# A0A2K5VYQ9 (Ig-like domain-containing protein), Macaca fascicularis

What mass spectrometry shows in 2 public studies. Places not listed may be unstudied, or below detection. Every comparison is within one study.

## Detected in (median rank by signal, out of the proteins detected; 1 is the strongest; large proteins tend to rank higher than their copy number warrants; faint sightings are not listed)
• cerebral cortex; rank 120 of 5300 (1 study)
• spinal cord; rank 630 of 5200 (1 study)

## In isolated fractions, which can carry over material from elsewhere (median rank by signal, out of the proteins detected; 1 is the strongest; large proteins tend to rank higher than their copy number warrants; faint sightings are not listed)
• cerebral cortex, synaptosomes; rank 150 of 7900 (1 study)